== Drosophila melanogaster sli, Protein slit ==

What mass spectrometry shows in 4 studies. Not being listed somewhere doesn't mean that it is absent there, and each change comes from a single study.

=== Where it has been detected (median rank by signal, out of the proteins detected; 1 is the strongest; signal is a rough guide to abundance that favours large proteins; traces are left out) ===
- prepupa | rank 3800 of 6900 (1 study)

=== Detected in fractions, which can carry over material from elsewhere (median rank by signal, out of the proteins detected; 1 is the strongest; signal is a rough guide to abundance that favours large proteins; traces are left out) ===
- L2-4 cells, final pellet | rank 820 of 3300 (1 study)

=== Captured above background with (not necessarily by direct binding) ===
- anti-Myc immunoprecipitates from Drosophila melanogaster S2 cells; Myc::Ecd wild-type pull-down vs mock: 3.7-fold (n=4)
- anti-Myc immunoprecipitates from Drosophila melanogaster S2 cells; Myc::Ecd del34 pull-down vs mock: 4.1-fold (n=4)
- nucleic acid affinity pull-downs from lysates of Drosophila melanogaster S2 cells; poly(I:C) vs poly(C): 5-fold (n=4)